# epr, Minor extracellular protease Epr in Bacillus subtilis [P16396]

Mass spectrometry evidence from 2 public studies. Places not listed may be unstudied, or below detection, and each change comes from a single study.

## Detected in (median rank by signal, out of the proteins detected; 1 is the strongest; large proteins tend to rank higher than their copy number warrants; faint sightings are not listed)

pellicle biofilm  no. 1300 of 2500 (1 study)

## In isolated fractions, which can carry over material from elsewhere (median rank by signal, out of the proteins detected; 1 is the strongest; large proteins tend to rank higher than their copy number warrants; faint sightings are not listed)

cultured cells, culture medium  no. 5 of 120 (1 study)

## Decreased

pellicle biofilm of Bacillus subtilis NCIB 3610 | 20 h vs 8 h of biofilm growth | quantified only in 8 h (n=3)
pellicle biofilm of Bacillus subtilis NCIB 3610 | 32 h vs 8 h of biofilm growth | quantified only in 8 h (n=3)